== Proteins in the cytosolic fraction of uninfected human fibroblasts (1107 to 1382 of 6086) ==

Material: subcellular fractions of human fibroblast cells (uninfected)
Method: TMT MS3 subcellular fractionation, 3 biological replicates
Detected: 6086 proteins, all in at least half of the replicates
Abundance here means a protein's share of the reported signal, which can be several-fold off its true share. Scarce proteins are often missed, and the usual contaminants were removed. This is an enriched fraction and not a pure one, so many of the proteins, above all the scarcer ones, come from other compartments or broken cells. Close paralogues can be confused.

RHEB – GTP-binding protein Rheb: 0.021%
TPD52L2 – Tumor protein D54: 0.021%
TBC1D2B – TBC1 domain family member 2B: 0.02%
ACY1 – Aminoacylase-1: 0.02%
ELOB – Elongin-B: 0.02%
RPS24 – Small ribosomal subunit protein eS24: 0.02%
CALCOCO2 – Calcium-binding and coiled-coil domain-containing protein 2: 0.02%
SELENBP1 – Methanethiol oxidase: 0.02%
GPS1 – COP9 signalosome complex subunit 1: 0.02%
EIF2A – Eukaryotic translation initiation factor 2A: 0.02%
EIF4A3 – Eukaryotic initiation factor 4A-III: 0.02%
SYNE2 – Nesprin-2: 0.02%
ARFGAP1 – ADP-ribosylation factor GTPase-activating protein 1: 0.02%
CARHSP1 – Calcium-regulated heat-stable protein 1: 0.02%
TATDN1 – Deoxyribonuclease TATDN1: 0.02%
ATXN2L – Ataxin-2-like protein: 0.02%
SMC3 – Structural maintenance of chromosomes protein 3: 0.02%
MRI1 – Methylthioribose-1-phosphate isomerase: 0.02%
EHD4 – EH domain-containing protein 4: 0.02%
HAT1 – Histone acetyltransferase type B catalytic subunit: 0.02%
DCLK2 – Serine/threonine-protein kinase DCLK2: 0.02%
APIP – Methylthioribulose-1-phosphate dehydratase: 0.02%
PFN2 – Profilin-2: 0.02%
KPNA6 – Importin subunit alpha-7: 0.02%
SF3B2 – Splicing factor 3B subunit 2: 0.02%
ATE1 – Arginyl-tRNA--protein transferase 1: 0.02%
CCDC50 – Coiled-coil domain-containing protein 50: 0.02%
CUL1 – Cullin-1: 0.02%
WDHD1 – WD repeat and HMG-box DNA-binding protein 1: 0.02%
MYL9 – Myosin regulatory light polypeptide 9: 0.02%
OXSR1 – Serine/threonine-protein kinase OSR1: 0.02%
KIF1B – Kinesin-like protein KIF1B: 0.02%
CEP97 – Centrosomal protein of 97 kDa: 0.02%
ARPC5L – Actin-related protein 2/3 complex subunit 5-like protein: 0.02%
UCHL5 – Ubiquitin carboxyl-terminal hydrolase isozyme L5: 0.02%
PPP6R1 – Serine/threonine-protein phosphatase 6 regulatory subunit 1: 0.02%
RB1 – Retinoblastoma-associated protein: 0.02%
PTGR2 – Prostaglandin reductase 2: 0.02%
XPO7 – Exportin-7: 0.02%
DOCK5 – Dedicator of cytokinesis protein 5: 0.02%
ATP6V1H – V-type proton ATPase subunit H: 0.02%
TP53BP1 – TP53-binding protein 1: 0.02%
SRRT – Serrate RNA effector molecule homolog: 0.02%
IKBKG – NF-kappa-B essential modulator: 0.02%
TTC4 – Tetratricopeptide repeat protein 4: 0.02%
SH3KBP1 – SH3 domain-containing kinase-binding protein 1: 0.02%
COL1A2 – Collagen alpha-2(I) chain: 0.02%
DDAH1 – N(G),N(G)-dimethylarginine dimethylaminohydrolase 1: 0.02%
SNX5 – Sorting nexin-5: 0.02%
RABEP2 – Rab GTPase-binding effector protein 2: 0.02%
COPS6 – COP9 signalosome complex subunit 6: 0.02%
CASP6 – Caspase-6: 0.02%
STK3 – Serine/threonine-protein kinase 3: 0.02%
PIK3C3 – Phosphatidylinositol 3-kinase catalytic subunit type 3: 0.02%
EHD3 – EH domain-containing protein 3: 0.02%
CSK – Tyrosine-protein kinase CSK: 0.02%
GSDME – Gasdermin-E: 0.02%
LXN – Latexin: 0.02%
SAMHD1 – Deoxynucleoside triphosphate triphosphohydrolase SAMHD1: 0.02%
DLG5 – Disks large homolog 5: 0.02%
PTK2 – Focal adhesion kinase 1: 0.02%
GPSM1 – G-protein-signaling modulator 1: 0.02%
COG3 – Conserved oligomeric Golgi complex subunit 3: 0.02%
CIT – Citron Rho-interacting kinase: 0.02%
ARAP1 – Arf-GAP with Rho-GAP domain, ANK repeat and PH domain-containing protein 1: 0.02%
CAMK2D – Calcium/calmodulin-dependent protein kinase type II subunit delta: 0.02%
RPS6 – Small ribosomal subunit protein eS6: 0.02%
COL6A1 – Collagen alpha-1(VI) chain: 0.02%
CSNK2B – Casein kinase II subunit beta: 0.02%
SEC23B – Protein transport protein Sec23B: 0.02%
RPS19 – Small ribosomal subunit protein eS19: 0.02%
EML4 – Echinoderm microtubule-associated protein-like 4: 0.02%
MAT2B – Methionine adenosyltransferase 2 subunit beta: 0.019%
ARPC1A – Actin-related protein 2/3 complex subunit 1A: 0.019%
GLUL – Glutamine synthetase: 0.019%
PPM1F – Protein phosphatase 1F: 0.019%
RPL23A – Large ribosomal subunit protein uL23: 0.019%
MAPK3 – Mitogen-activated protein kinase 3: 0.019%
UBFD1 – Ubiquitin domain-containing protein UBFD1: 0.019%
OSBPL9 – Oxysterol-binding protein-related protein 9: 0.019%
SNX2 – Sorting nexin-2: 0.019%
TKFC – Triokinase/FMN cyclase: 0.019%
SEPTIN9 – Septin-9: 0.019%
PUS7 – Pseudouridylate synthase 7 homolog: 0.019%
DGKA – Diacylglycerol kinase alpha: 0.019%
CDK1 – Cyclin-dependent kinase 1: 0.019%
IFIT5 – Interferon-induced protein with tetratricopeptide repeats 5: 0.019%
PPP2R1B – Serine/threonine-protein phosphatase 2A 65 kDa regulatory subunit A beta isoform: 0.019%
ATXN10 – Ataxin-10: 0.019%
COPS3 – COP9 signalosome complex subunit 3: 0.019%
PPM1A – Protein phosphatase 1A: 0.019%
UPF2 – Regulator of nonsense transcripts 2: 0.019%
TBC1D13 – TBC1 domain family member 13: 0.019%
DYNC1LI2 – Cytoplasmic dynein 1 light intermediate chain 2: 0.019%
TBC1D23 – TBC1 domain family member 23: 0.019%
TCEAL3 – Transcription elongation factor A protein-like 3: 0.019%
AKT1 – RAC-alpha serine/threonine-protein kinase: 0.019%
SYNC – Syncoilin: 0.019%
USP19 – Ubiquitin carboxyl-terminal hydrolase 19: 0.019%
COG7 – Conserved oligomeric Golgi complex subunit 7: 0.019%
EIF1AX – Eukaryotic translation initiation factor 1A, X-chromosomal: 0.019%
OGFR – Opioid growth factor receptor: 0.019%
HERC2 – E3 ubiquitin-protein ligase HERC2: 0.019%
NUP205 – Nuclear pore complex protein Nup205: 0.019%
UBE3A – Ubiquitin-protein ligase E3A: 0.019%
SH3PXD2B – SH3 and PX domain-containing protein 2B: 0.019%
RIN1 – Ras and Rab interactor 1: 0.019%
STAT2 – Signal transducer and activator of transcription 2: 0.019%
KANK2 – KN motif and ankyrin repeat domain-containing protein 2: 0.019%
PTPA – Serine/threonine-protein phosphatase 2A activator: 0.019%
ITCH – E3 ubiquitin-protein ligase Itchy homolog: 0.019%
BTAF1 – TATA-binding protein-associated factor 172: 0.019%
RSU1 – Ras suppressor protein 1: 0.019%
PRPS1 – Ribose-phosphate pyrophosphokinase 1: 0.019%
CIAPIN1 – Anamorsin: 0.019%
LMNB2 – Lamin-B2: 0.019%
COG1 – Conserved oligomeric Golgi complex subunit 1: 0.019%
ACP1 – Low molecular weight phosphotyrosine protein phosphatase: 0.019%
RPS13 – Small ribosomal subunit protein uS15: 0.019%
IDI1 – Isopentenyl-diphosphate Delta-isomerase 1: 0.019%
ALDH18A1 – Delta-1-pyrroline-5-carboxylate synthase: 0.019%
TIGAR – Fructose-2,6-bisphosphatase TIGAR: 0.019%
PUF60 – Poly(U)-binding-splicing factor PUF60: 0.019%
BCAR3 – Breast cancer anti-estrogen resistance protein 3: 0.019%
CORO1B – Coronin-1B: 0.019%
RABGGTA – Geranylgeranyl transferase type-2 subunit alpha: 0.019%
PBDC1 – Protein PBDC1: 0.019%
PGP – Glycerol-3-phosphate phosphatase: 0.019%
NUDT9 – ADP-ribose pyrophosphatase, mitochondrial: 0.019%
AK5 – Adenylate kinase isoenzyme 5: 0.019%
EIF4G3 – Eukaryotic translation initiation factor 4 gamma 3: 0.019%
PRKAR2B – cAMP-dependent protein kinase type II-beta regulatory subunit: 0.019%
PRRC2A – Protein PRRC2A: 0.019%
LZIC – Protein LZIC: 0.019%
RAI14 – Ankycorbin: 0.019%
PKN2 – Serine/threonine-protein kinase N2: 0.019%
PLOD2 – Procollagen-lysine,2-oxoglutarate 5-dioxygenase 2: 0.019%
PCYT1A – Choline-phosphate cytidylyltransferase A: 0.019%
ABR – Active breakpoint cluster region-related protein: 0.019%
XRN2 – 5'-3' exoribonuclease 2: 0.019%
BAG6 – Large proline-rich protein BAG6: 0.019%
PRKAB1 – 5'-AMP-activated protein kinase subunit beta-1: 0.019%
NR3C1 – Glucocorticoid receptor: 0.018%
GIGYF2 – GRB10-interacting GYF protein 2: 0.018%
LRRC40 – Leucine-rich repeat-containing protein 40: 0.018%
SH3PXD2A – SH3 and PX domain-containing protein 2A: 0.018%
ASS1 – Argininosuccinate synthase: 0.018%
RPL9 – Large ribosomal subunit protein uL6: 0.018%
STRN3 – Striatin-3: 0.018%
CTTNBP2NL – CTTNBP2 N-terminal-like protein: 0.018%
SPECC1L – Cytospin-A: 0.018%
ANKRD17 – Ankyrin repeat domain-containing protein 17: 0.018%
LRRFIP2 – Leucine-rich repeat flightless-interacting protein 2: 0.018%
LAMC1 – Laminin subunit gamma-1: 0.018%
UBAP2L – Ubiquitin-associated protein 2-like: 0.018%
MOV10 – Helicase MOV-10: 0.018%
BPGM – Bisphosphoglycerate mutase: 0.018%
DRAP1 – Dr1-associated corepressor: 0.018%
RPL13A – Large ribosomal subunit protein uL13: 0.018%
AFDN – Afadin: 0.018%
ANKMY2 – Ankyrin repeat and MYND domain-containing protein 2: 0.018%
HADHA – Trifunctional enzyme subunit alpha, mitochondrial: 0.018%
RICTOR – Rapamycin-insensitive companion of mTOR: 0.018%
TUT7 – Terminal uridylyltransferase 7: 0.018%
HSPB8 – Heat shock protein beta-8: 0.018%
KIF13B – Kinesin-like protein KIF13B: 0.018%
RNF114 – E3 ubiquitin-protein ligase RNF114: 0.018%
NCOA7 – Nuclear receptor coactivator 7: 0.018%
PRDX4 – Peroxiredoxin-4: 0.018%
CUL5 – Cullin-5: 0.018%
CIAO1 – Probable cytosolic iron-sulfur protein assembly protein CIAO1: 0.018%
MAPK8 – Mitogen-activated protein kinase 8: 0.018%
LIMD1 – LIM domain-containing protein 1: 0.018%
CTSB – Cathepsin B: 0.018%
BUB1B – Mitotic checkpoint serine/threonine-protein kinase BUB1 beta: 0.018%
MYO1C – Unconventional myosin-Ic: 0.018%
MYO1B – Unconventional myosin-Ib: 0.018%
COG2 – Conserved oligomeric Golgi complex subunit 2: 0.018%
PPP1R18 – Phostensin: 0.018%
RPS15 – Small ribosomal subunit protein uS19: 0.018%
PPIP5K2 – Inositol hexakisphosphate and diphosphoinositol-pentakisphosphate kinase 2: 0.018%
FGD4 – FYVE, RhoGEF and PH domain-containing protein 4: 0.018%
RPS10 – Small ribosomal subunit protein eS10: 0.018%
THUMPD3 – tRNA (guanine(6)-N(2))-methyltransferase THUMP3: 0.018%
KDM3B – Lysine-specific demethylase 3B: 0.018%
LMCD1 – LIM and cysteine-rich domains protein 1: 0.018%
DNPEP – Aspartyl aminopeptidase: 0.018%
CLTB – Clathrin light chain B: 0.018%
DLGAP4 – Disks large-associated protein 4: 0.018%
IFT27 – Intraflagellar transport protein 27 homolog: 0.018%
PAPOLA – Poly(A) polymerase alpha: 0.018%
RABGEF1 – Rab5 GDP/GTP exchange factor: 0.018%
AKR1C2 – Aldo-keto reductase family 1 member C2: 0.018%
PRPSAP2 – Phosphoribosyl pyrophosphate synthase-associated protein 2: 0.018%
TOMM34 – Mitochondrial import receptor subunit TOM34: 0.018%
GINS3 – DNA replication complex GINS protein PSF3: 0.018%
PRKG1 – cGMP-dependent protein kinase 1: 0.018%
PNPO – Pyridoxine-5'-phosphate oxidase: 0.018%
NUDCD3 – NudC domain-containing protein 3: 0.018%
RTCA – RNA 3'-terminal phosphate cyclase: 0.018%
CSTB – Cystatin-B: 0.018%
RAB1B – Ras-related protein Rab-1B: 0.018%
CSRP1 – Cysteine and glycine-rich protein 1: 0.018%
DCTD – Deoxycytidylate deaminase: 0.018%
ANLN – Anillin: 0.018%
NEDD4L – E3 ubiquitin-protein ligase NEDD4-like: 0.018%
ADI1 – Acireductone dioxygenase: 0.018%
RIOK2 – Serine/threonine-protein kinase RIO2: 0.018%
CERT1 – Ceramide transfer protein: 0.018%
CDK5RAP2 – CDK5 regulatory subunit-associated protein 2: 0.018%
MAPKAPK2 – MAP kinase-activated protein kinase 2: 0.018%
PSME3 – Proteasome activator complex subunit 3: 0.018%
PGM2L1 – Glucose 1,6-bisphosphate synthase: 0.018%
COG5 – Conserved oligomeric Golgi complex subunit 5: 0.018%
APAF1 – Apoptotic protease-activating factor 1: 0.018%
CDK6 – Cyclin-dependent kinase 6: 0.018%
HNRNPUL1 – Heterogeneous nuclear ribonucleoprotein U-like protein 1: 0.018%
CTNND1 – Catenin delta-1: 0.018%
UBE4A – Ubiquitin conjugation factor E4 A: 0.018%
DDX46 – Probable ATP-dependent RNA helicase DDX46: 0.017%
PSMD8 – 26S proteasome non-ATPase regulatory subunit 8: 0.017%
DNMT1 – DNA (cytosine-5)-methyltransferase 1: 0.017%
SEPTIN2 – Septin-2: 0.017%
PARP14 – Protein mono-ADP-ribosyltransferase PARP14: 0.017%
TRIM25 – E3 ubiquitin/ISG15 ligase TRIM25: 0.017%
ANK1 – Ankyrin-1: 0.017%
EIF2B5 – Translation initiation factor eIF2B subunit epsilon: 0.017%
TRIM47 – E3 ubiquitin-protein ligase TRIM47: 0.017%
PAK3 – Serine/threonine-protein kinase PAK 3: 0.017%
DIS3 – Exosome complex exonuclease RRP44: 0.017%
SET – Protein SET: 0.017%
GALK2 – N-acetylgalactosamine kinase: 0.017%
PM20D2 – Xaa-Arg dipeptidase: 0.017%
ARHGEF7 – Rho guanine nucleotide exchange factor 7: 0.017%
ZNFX1 – NFX1-type zinc finger-containing protein 1: 0.017%
ANKRD13A – Ankyrin repeat domain-containing protein 13A: 0.017%
TNPO2 – Transportin-2: 0.017%
STRIP1 – Striatin-interacting protein 1: 0.017%
SHCBP1 – SHC SH2 domain-binding protein 1: 0.017%
ELOC – Elongin-C: 0.017%
SH3GLB2 – Endophilin-B2: 0.017%
PLCB3 – 1-phosphatidylinositol 4,5-bisphosphate phosphodiesterase beta-3: 0.017%
IKBKB – Inhibitor of nuclear factor kappa-B kinase subunit beta: 0.017%
ATG3 – Ubiquitin-like-conjugating enzyme ATG3: 0.017%
TOM1L2 – TOM1-like protein 2: 0.017%
C1orf198 – Uncharacterized protein C1orf198: 0.017%
TIPRL – TIP41-like protein: 0.017%
PRKACB – cAMP-dependent protein kinase catalytic subunit beta: 0.017%
RPS11 – Small ribosomal subunit protein uS17: 0.017%
IGF2BP1 – Insulin-like growth factor 2 mRNA-binding protein 1: 0.017%
DNM2 – Dynamin-2: 0.017%
ARFGAP3 – ADP-ribosylation factor GTPase-activating protein 3: 0.017%
TXNDC9 – Thioredoxin domain-containing protein 9: 0.017%
TNPO3 – Transportin-3: 0.017%
CRYZ – Quinone oxidoreductase: 0.017%
UEVLD – Ubiquitin-conjugating enzyme E2 variant 3: 0.017%
UBE2H – Ubiquitin-conjugating enzyme E2 H: 0.017%
ACSS2 – Acetyl-coenzyme A synthetase, cytoplasmic: 0.017%
STRN – Striatin: 0.017%
ARMC6 – Armadillo repeat-containing protein 6: 0.017%
PRKAG1 – 5'-AMP-activated protein kinase subunit gamma-1: 0.017%
GMPPB – Mannose-1-phosphate guanylyltransferase catalytic subunit beta: 0.017%
DHX29 – ATP-dependent RNA helicase DHX29: 0.017%
SARM1 – NAD(+) hydrolase SARM1: 0.017%
CMBL – Carboxymethylenebutenolidase homolog: 0.017%
MEAK7 – MTOR-associated protein MEAK7: 0.017%
EIF4EBP1 – Eukaryotic translation initiation factor 4E-binding protein 1: 0.017%
RAD50 – DNA repair protein RAD50: 0.017%
WDR70 – WD repeat-containing protein 70: 0.017%
COL6A2 – Collagen alpha-2(VI) chain: 0.017%
SNX12 – Sorting nexin-12: 0.017%
AKT2 – RAC-beta serine/threonine-protein kinase: 0.017%
BIN1 – Myc box-dependent-interacting protein 1: 0.017%
SART3 – Spliceosome associated factor 3, U4/U6 recycling protein: 0.017%
DICER1 – Endoribonuclease Dicer: 0.017%
XPO4 – Exportin-4: 0.017%